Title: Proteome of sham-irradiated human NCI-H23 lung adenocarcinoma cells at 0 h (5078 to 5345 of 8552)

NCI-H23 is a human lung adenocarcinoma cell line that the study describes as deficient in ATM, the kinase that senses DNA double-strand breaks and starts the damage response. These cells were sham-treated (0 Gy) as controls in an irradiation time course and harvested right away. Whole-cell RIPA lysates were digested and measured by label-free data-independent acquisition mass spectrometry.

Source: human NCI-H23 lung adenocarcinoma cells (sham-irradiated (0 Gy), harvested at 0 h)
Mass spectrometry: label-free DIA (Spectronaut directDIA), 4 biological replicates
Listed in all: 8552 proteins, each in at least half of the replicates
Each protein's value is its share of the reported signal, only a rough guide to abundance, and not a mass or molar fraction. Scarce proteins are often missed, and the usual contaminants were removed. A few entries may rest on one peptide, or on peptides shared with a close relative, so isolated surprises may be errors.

5078. TMPPE (Transmembrane protein with metallophosphoesterase domain)	11 ppm
5079. ANKRD50 (Ankyrin repeat domain-containing protein 50)	11 ppm
5080. TMEM67 (Meckelin)	11 ppm
5081. CHUK (Inhibitor of nuclear factor kappa-B kinase subunit alpha)	11 ppm
5082. FCHSD2 (F-BAR and double SH3 domains protein 2)	11 ppm
5083. FGFR1 (Fibroblast growth factor receptor 1)	11 ppm
5084. CHTF8 (Chromosome transmission fidelity protein 8 homolog)	11 ppm
5085. VAC14 (Protein VAC14 homolog)	11 ppm
5086. AGAP1 (Arf-GAP with GTPase, ANK repeat and PH domain-containing protein 1)	11 ppm
5087. FOSL2 (Fos-related antigen 2)	11 ppm
5088. HIRIP3 (HIRA-interacting protein 3)	11 ppm
5089. POP7 (Ribonuclease P protein subunit p20)	11 ppm
5090. GEMIN6 (Gem-associated protein 6)	11 ppm
5091. CSPP1 (Centrosome and spindle pole associated protein 1)	11 ppm
5092. NIPA1 (Magnesium transporter NIPA1)	11 ppm
5093. TBC1D24 (TBC1 domain family member 24)	11 ppm
5094. RPS6KB2 (Ribosomal protein S6 kinase beta-2)	11 ppm
5095. NOTCH2NLB/NOTCH2NLC/NOTCH2NLA (Notch homolog 2 N-terminal-like protein B)	11 ppm
5096. TUBB4A (Tubulin beta-4A chain)	11 ppm
5097. GALNT14 (Polypeptide N-acetylgalactosaminyltransferase 14)	11 ppm
5098. ELOF1 (Transcription elongation factor 1 homolog)	11 ppm
5099. DERL2 (Derlin-2)	11 ppm
5100. SMIM10L1 (Small integral membrane protein 10-like protein 1)	11 ppm
5101. MYO6 (Unconventional myosin-VI)	11 ppm
5102. LIX1L (LIX1-like protein)	11 ppm
5103. EXTL3 (Exostosin-like 3)	11 ppm
5104. OBSCN (Obscurin)	11 ppm, seen in 3 of 4
5105. MVB12A (Multivesicular body subunit 12A)	11 ppm
5106. GCLC (Glutamate--cysteine ligase catalytic subunit)	11 ppm
5107. MARCKS (Myristoylated alanine-rich C-kinase substrate)	11 ppm
5108. TRMT61B (tRNA (adenine(58)-N(1))-methyltransferase, mitochondrial)	11 ppm
5109. PARD3 (Partitioning defective 3 homolog)	11 ppm
5110. TMEM126B (Complex I assembly factor TMEM126B, mitochondrial)	11 ppm
5111. ATG3 (Ubiquitin-like-conjugating enzyme ATG3)	11 ppm
5112. RNF7 (RING-box protein 2)	11 ppm
5113. OTUD7B (OTU domain-containing protein 7B)	11 ppm
5114. BCAM (Basal cell adhesion molecule)	11 ppm
5115. BRD7 (Bromodomain-containing protein 7)	11 ppm
5116. SPEN (Msx2-interacting protein)	11 ppm
5117. SHPK (Sedoheptulokinase)	11 ppm
5118. CREBBP (CREB-binding protein)	11 ppm
5119. BNIP3 (BCL2/adenovirus E1B 19 kDa protein-interacting protein 3)	11 ppm
5120. DMAC1 (Distal membrane-arm assembly complex protein 1)	11 ppm
5121. GLTP (Glycolipid transfer protein)	11 ppm
5122. USP19 (Ubiquitin carboxyl-terminal hydrolase 19)	11 ppm
5123. ARIH1 (E3 ubiquitin-protein ligase ARIH1)	11 ppm
5124. SLC30A5 (Proton-coupled zinc antiporter SLC30A5)	11 ppm
5125. CENPX (Centromere protein X)	11 ppm
5126. NTSR1 (Neurotensin receptor type 1)	11 ppm
5127. ZDHHC14 (Palmitoyltransferase ZDHHC14)	11 ppm
5128. ADCK1 (AarF domain-containing protein kinase 1)	11 ppm
5129. DDR1 (Epithelial discoidin domain-containing receptor 1)	11 ppm
5130. ELK1 (ETS domain-containing protein Elk-1)	11 ppm
5131. CEP97 (Centrosomal protein of 97 kDa)	11 ppm
5132. CAPN5 (Calpain-5)	11 ppm
5133. ACSF2 (Medium-chain acyl-CoA ligase ACSF2, mitochondrial)	11 ppm
5134. RERE (Arginine-glutamic acid dipeptide repeats protein)	11 ppm
5135. CDH2 (Cadherin-2)	11 ppm
5136. CNTNAP3B (Contactin-associated protein-like 3B)	11 ppm
5137. STXBP5 (Syntaxin-binding protein 5)	11 ppm
5138. LENG8 (Leukocyte receptor cluster member 8)	11 ppm
5139. OGFRL1 (Opioid growth factor receptor-like protein 1)	11 ppm
5140. TRIM41 (E3 ubiquitin-protein ligase TRIM41)	11 ppm
5141. GOLPH3L (Golgi phosphoprotein 3-like)	11 ppm
5142. DRAM2 (DNA damage-regulated autophagy modulator protein 2)	11 ppm
5143. SHCBP1 (SHC SH2 domain-binding protein 1)	11 ppm
5144. RSF1 (Remodeling and spacing factor 1)	10 ppm
5145. CES1 (Liver carboxylesterase 1)	10 ppm
5146. PHRF1 (PHD and RING finger domain-containing protein 1)	10 ppm
5147. TOM1 (Target of Myb1 membrane trafficking protein)	10 ppm
5148. CDC26 (Anaphase-promoting complex subunit CDC26)	10 ppm
5149. FBXL12 (F-box/LRR-repeat protein 12)	10 ppm
5150. FARP1 (FERM, ARHGEF and pleckstrin domain-containing protein 1)	10 ppm
5151. POP5 (Ribonuclease P/MRP protein subunit POP5)	10 ppm
5152. MED6 (Mediator of RNA polymerase II transcription subunit 6)	10 ppm
5153. MRGBP (MRG/MORF4L-binding protein)	10 ppm
5154. TPRG1L (Tumor protein p63-regulated gene 1-like protein)	10 ppm
5155. RBMS2 (RNA-binding motif, single-stranded-interacting protein 2)	10 ppm
5156. RAF1 (RAF proto-oncogene serine/threonine-protein kinase)	10 ppm
5157. SSBP3 (Single-stranded DNA-binding protein 3)	10 ppm
5158. C6orf120 (UPF0669 protein C6orf120)	10 ppm
5159. KANSL3 (KAT8 regulatory NSL complex subunit 3)	10 ppm
5160. BORCS7 (BLOC-1-related complex subunit 7)	10 ppm
5161. TSC22D1 (TSC22 domain family protein 1)	10 ppm
5162. AKAP13 (A-kinase anchor protein 13)	10 ppm
5163. KCNN3 (Small conductance calcium-activated potassium channel protein 3)	10 ppm
5164. BRCA1 (Breast cancer type 1 susceptibility protein)	10 ppm
5165. PRKCI (Protein kinase C iota type)	10 ppm
5166. BORCS6 (BLOC-1-related complex subunit 6)	10 ppm
5167. NTHL1 (Endonuclease III-like protein 1)	10 ppm
5168. RGS10 (Regulator of G-protein signaling 10)	10 ppm
5169. TPCN2 (Two pore channel protein 2)	10 ppm
5170. GPATCH8 (G patch domain-containing protein 8)	10 ppm
5171. GLYR1 (Cytokine-like nuclear factor N-PAC)	10 ppm
5172. ATXN7L3B (Ataxin-7-like protein 3B)	10 ppm, seen in 3 of 4
5173. MT1E (Metallothionein-1E)	10 ppm
5174. RRN3 (RNA polymerase I-specific transcription initiation factor RRN3)	10 ppm
5175. LRRC75A (Leucine-rich repeat-containing protein 75A)	10 ppm, seen in 2 of 4
5176. MTFR2 (Mitochondrial fission regulator 2)	10 ppm
5177. KCTD1 (Potassium channel tetramerization domain containing 1)	10 ppm
5178. OAS3 (2'-5'-oligoadenylate synthase 3)	10 ppm
5179. CTSS (Cathepsin S)	10 ppm, seen in 3 of 4
5180. VPS54 (Vacuolar protein sorting-associated protein 54)	10 ppm
5181. ATP5MF (ATP synthase F(0) complex subunit f, mitochondrial)	10 ppm
5182. DNAJB6 (DnaJ homolog subfamily B member 6)	10 ppm
5183. FABP4 (Fatty acid-binding protein, adipocyte)	10 ppm, seen in 2 of 4
5184. POMGNT2 (Protein O-linked-mannose beta-1,4-N-acetylglucosaminyltransferase 2)	10 ppm
5185. NFIB (Nuclear factor 1)	10 ppm
5186. GLDC (Glycine dehydrogenase (decarboxylating), mitochondrial)	10 ppm
5187. STX3 (Syntaxin-3)	10 ppm
5188. SMURF1 (E3 ubiquitin-protein ligase SMURF1)	10 ppm
5189. COL5A1 (Collagen alpha-1(V) chain)	10 ppm
5190. JAM3 (Junctional adhesion molecule C)	10 ppm
5191. XAGE1A (X antigen family member 1)	10 ppm
5192. METTL8 (tRNA N(3)-methylcytidine methyltransferase)	10 ppm
5193. CCDC127 (Coiled-coil domain-containing protein 127)	10 ppm
5194. MFSD11 (UNC93-like protein MFSD11)	10 ppm
5195. YTHDC2 (3'-5' RNA helicase YTHDC2)	10 ppm
5196. RAB39A (Ras-related protein Rab-39A)	10 ppm
5197. CACHD1 (VWFA and cache domain-containing protein 1)	10 ppm
5198. TRIM47 (E3 ubiquitin-protein ligase TRIM47)	10 ppm
5199. PPP4R3A (Serine/threonine-protein phosphatase 4 regulatory subunit 3A)	10 ppm
5200. PHLDB1 (Pleckstrin homology-like domain family B member 1)	10 ppm
5201. MECP2 (Methyl-CpG-binding protein 2)	10 ppm
5202. LIAT1 (Protein LIAT1)	10 ppm
5203. ASXL2 (Putative Polycomb group protein ASXL2)	10 ppm
5204. XPR1 (Solute carrier family 53 member 1)	10 ppm
5205. AKAP8L (A-kinase anchoring protein 8 like)	10 ppm
5206. DDX31 (ATP-dependent DNA helicase DDX31)	10 ppm
5207. CHCHD10 (Coiled-coil-helix-coiled-coil-helix domain-containing protein 10, mitochondrial)	10 ppm
5208. PANK4 (4'-phosphopantetheine phosphatase)	10 ppm
5209. PTP4A1 (Protein tyrosine phosphatase type IVA 1)	10 ppm
5210. IMMP2L (Mitochondrial inner membrane protease subunit 2)	10 ppm, seen in 3 of 4
5211. LRSAM1 (E3 ubiquitin-protein ligase LRSAM1)	10 ppm
5212. TMEM9B (Transmembrane protein 9B)	10 ppm
5213. ARV1 (Protein ARV1)	10 ppm
5214. BRPF1 (Peregrin)	10 ppm
5215. NOL3 (Nucleolar protein 3)	10 ppm
5216. C1orf52 (UPF0690 protein C1orf52)	10 ppm
5217. MEA1 (Male-enhanced antigen 1)	10 ppm
5218. CSNK1G3 (Casein kinase I isoform gamma-3)	10 ppm
5219. PRXL2C (Peroxiredoxin-like 2C)	10 ppm
5220. TEAD4 (Transcriptional enhancer factor TEF-3)	10 ppm
5221. TERF2 (Telomeric repeat-binding factor 2)	10 ppm
5222. PRDM10 (PR domain zinc finger protein 10)	10 ppm
5223. BAZ2A (Bromodomain adjacent to zinc finger domain protein 2A)	10 ppm
5224. PSMG4 (Proteasome assembly chaperone 4)	10 ppm
5225. MEN1 (Menin)	10 ppm
5226. ERCC1 (DNA excision repair protein ERCC-1)	10 ppm
5227. BROX (BRO1 domain-containing protein BROX)	10 ppm
5228. RINT1 (RAD50-interacting protein 1)	10 ppm
5229. TMEM41A (Transmembrane protein 41A)	10 ppm
5230. NUDT16 (U8 snoRNA-decapping enzyme)	10 ppm
5231. KRI1 (Protein KRI1 homolog)	10 ppm
5232. BSCL2 (Seipin)	10 ppm
5233. FCHO2 (F-BAR domain only protein 2)	10 ppm
5234. HPSE (Heparanase)	10 ppm
5235. EP400 (E1A-binding protein p400)	10 ppm
5236. CNOT8 (CCR4-NOT transcription complex subunit 8)	10 ppm
5237. PLPP1 (Phospholipid phosphatase 1)	10 ppm
5238. UEVLD (Ubiquitin-conjugating enzyme E2 variant 3)	10 ppm
5239. SLC35B4 (Nucleotide sugar transporter SLC35B4)	10 ppm
5240. ABHD13 (Protein ABHD13)	10 ppm
5241. SLC35C2 (Solute carrier family 35 member C2)	10 ppm
5242. ATP11C (Phospholipid-transporting ATPase IG)	9.9 ppm
5243. DNAJB14 (DnaJ homolog subfamily B member 14)	9.9 ppm
5244. PXDN (Peroxidasin homolog)	9.9 ppm
5245. ARPIN (Arpin)	9.9 ppm
5246. PHIP (PH-interacting protein)	9.9 ppm
5247. ROBO1 (Roundabout homolog 1)	9.9 ppm
5248. MCM10 (Protein MCM10 homolog)	9.9 ppm
5249. TGFBRAP1 (Transforming growth factor-beta receptor-associated protein 1)	9.9 ppm
5250. PLXNB1 (Plexin-B1)	9.9 ppm
5251. DYM (Dymeclin)	9.9 ppm
5252. GNB1L (Guanine nucleotide-binding protein subunit beta-like protein 1)	9.9 ppm
5253. SYF2 (Pre-mRNA-splicing factor SYF2)	9.9 ppm
5254. UBE3A (Ubiquitin-protein ligase E3A)	9.9 ppm
5255. HMGN5 (High mobility group nucleosome-binding domain-containing protein 5)	9.9 ppm
5256. FTO (Alpha-ketoglutarate-dependent dioxygenase FTO)	9.9 ppm
5257. SUN2 (SUN domain-containing protein 2)	9.9 ppm
5258. RSPRY1 (RING finger and SPRY domain-containing protein 1)	9.9 ppm
5259. NEK9 (Serine/threonine-protein kinase Nek9)	9.9 ppm
5260. MLST8 (Target of rapamycin complex subunit LST8)	9.9 ppm
5261. DNAJC14 (DnaJ homolog subfamily C member 14)	9.9 ppm
5262. PLPP3 (Phospholipid phosphatase 3)	9.9 ppm
5263. TMEM230 (Transmembrane protein 230)	9.9 ppm
5264. ZMYND8 (MYND-type zinc finger-containing chromatin reader ZMYND8)	9.9 ppm
5265. ASDURF (ASNSD1 upstream open reading frame protein)	9.8 ppm
5266. ZFAND6 (AN1-type zinc finger protein 6)	9.8 ppm
5267. BRD3 (Bromodomain-containing protein 3)	9.8 ppm
5268. POC5 (Centrosomal protein POC5)	9.8 ppm
5269. C1QTNF3 (Complement C1q tumor necrosis factor-related protein 3)	9.8 ppm
5270. RMDN1 (Regulator of microtubule dynamics protein 1)	9.8 ppm
5271. RNF167 (E3 ubiquitin-protein ligase RNF167)	9.8 ppm
5272. PRKCG (Protein kinase C gamma type)	9.8 ppm
5273. RYBP (RING1 and YY1-binding protein)	9.8 ppm
5274. ARL6 (ADP-ribosylation factor-like protein 6)	9.8 ppm
5275. MEST (Mesoderm-specific transcript homolog protein)	9.8 ppm
5276. TSPAN6 (Tetraspanin-6)	9.8 ppm
5277. RNF170 (E3 ubiquitin-protein ligase RNF170)	9.8 ppm
5278. TSR2 (Pre-rRNA-processing protein TSR2 homolog)	9.8 ppm
5279. HYPK (Huntingtin-interacting protein K)	9.8 ppm
5280. ZDHHC6 (Palmitoyltransferase ZDHHC6)	9.8 ppm
5281. CLIP2 (CAP-Gly domain-containing linker protein 2)	9.7 ppm
5282. TCF25 (Ribosome quality control complex subunit TCF25)	9.7 ppm
5283. BCAR1 (Breast cancer anti-estrogen resistance protein 1)	9.7 ppm
5284. PFN3 (Profilin-3)	9.7 ppm, seen in 3 of 4
5285. SLC6A8 (Sodium- and chloride-dependent creatine transporter 1)	9.7 ppm
5286. TRMT11 (tRNA (guanine(10)-N(2))-methyltransferase TRMT11)	9.7 ppm
5287. PACC1 (Proton-activated chloride channel)	9.7 ppm
5288. TMEM120B (Transmembrane protein 120B)	9.7 ppm
5289. SMARCD3 (SWI/SNF-related matrix-associated actin-dependent regulator of chromatin subfamily D member 3)	9.7 ppm
5290. MAP4K3 (Mitogen-activated protein kinase kinase kinase kinase 3)	9.7 ppm
5291. BCL3 (B-cell lymphoma 3 protein)	9.7 ppm
5292. SLC39A6 (Zinc transporter ZIP6)	9.7 ppm
5293. FBLL1 (RNA 2'-O-methyltransferase FBLL1)	9.7 ppm, seen in 3 of 4
5294. EFNB1 (Ephrin-B1)	9.7 ppm
5295. EMP3 (Epithelial membrane protein 3)	9.7 ppm
5296. ADD3 (Gamma-adducin)	9.7 ppm
5297. MPHOSPH8 (M-phase phosphoprotein 8)	9.7 ppm
5298. DCTN6 (Dynactin subunit 6)	9.7 ppm
5299. PCLAF (PCNA-associated factor)	9.7 ppm
5300. CARMIL2 (Capping protein, Arp2/3 and myosin-I linker protein 2)	9.7 ppm
5301. ZEB1 (Zinc finger E-box-binding homeobox 1)	9.7 ppm
5302. ARHGEF40 (Rho guanine nucleotide exchange factor 40)	9.6 ppm
5303. ZNF687 (Zinc finger protein 687)	9.6 ppm
5304. AKT2 (RAC-beta serine/threonine-protein kinase)	9.6 ppm
5305. IRGQ (Immunity-related GTPase family Q protein)	9.6 ppm
5306. CTBS (Di-N-acetylchitobiase)	9.6 ppm
5307. FERMT1 (Fermitin family homolog 1)	9.6 ppm
5308. SLC44A2 (Choline transporter-like protein 2)	9.6 ppm
5309. NAT8L (N-acetylaspartate synthetase)	9.6 ppm
5310. NPEPL1 (Probable aminopeptidase NPEPL1)	9.6 ppm
5311. PLTP (Phospholipid transfer protein)	9.6 ppm
5312. ATF2 (Cyclic AMP-dependent transcription factor ATF-2)	9.6 ppm
5313. RAB39B (Ras-related protein Rab-39B)	9.6 ppm
5314. ABI1 (Abl interactor 1)	9.6 ppm
5315. GOLPH3 (Golgi phosphoprotein 3)	9.6 ppm
5316. POM121C (Nuclear envelope pore membrane protein POM 121C)	9.6 ppm
5317. WASF1 (Actin-binding protein WASF1)	9.6 ppm
5318. MTRF1 (Peptide chain release factor 1, mitochondrial)	9.5 ppm
5319. ZSCAN26 (Zinc finger and SCAN domain-containing protein 26)	9.5 ppm
5320. FAH (Fumarylacetoacetase)	9.5 ppm
5321. GATM (Glycine amidinotransferase, mitochondrial)	9.5 ppm
5322. MZT2B (Mitotic-spindle organizing protein 2B)	9.5 ppm, seen in 3 of 4
5323. MFSD12 (Major facilitator superfamily domain-containing protein 12)	9.5 ppm
5324. YTHDC1 (YTH domain-containing family protein)	9.5 ppm
5325. POLR3A (DNA-directed RNA polymerase III subunit RPC1)	9.5 ppm
5326. ELF1 (ETS-related transcription factor Elf-1)	9.5 ppm
5327. DSCC1 (Sister chromatid cohesion protein DCC1)	9.5 ppm
5328. SMG8 (Nonsense-mediated mRNA decay factor SMG8)	9.5 ppm
5329. SMUG1 (Single-strand selective monofunctional uracil DNA glycosylase)	9.5 ppm
5330. KIF1B (Kinesin-like protein KIF1B)	9.5 ppm
5331. ZCCHC4 (rRNA N(6)-adenosine-methyltransferase ZCCHC4)	9.5 ppm
5332. SNX13 (Sorting nexin-13)	9.5 ppm
5333. TFAP4 (Transcription factor AP-4)	9.5 ppm
5334. DHX33 (ATP-dependent RNA helicase DHX33)	9.4 ppm
5335. ID1 (DNA-binding protein inhibitor ID-1)	9.4 ppm
5336. SUOX (Sulfite oxidase, mitochondrial)	9.4 ppm
5337. ZC2HC1A (Zinc finger C2HC-type containing 1A)	9.4 ppm
5338. ASAP1 (Arf-GAP with SH3 domain, ANK repeat and PH domain-containing protein 1)	9.4 ppm
5339. CDK13 (Cyclin-dependent kinase 13)	9.4 ppm
5340. TSPAN4 (Tetraspanin-4)	9.4 ppm
5341. POSTN (Periostin)	9.4 ppm
5342. NQO2 (Ribosyldihydronicotinamide dehydrogenase [quinone])	9.4 ppm, seen in 3 of 4
5343. SGF29 (SAGA-associated factor 29)	9.4 ppm
5344. CLASRP (CLK4-associating serine/arginine rich protein)	9.4 ppm
5345. ABCC5 (ATP-binding cassette sub-family C member 5)	9.4 ppm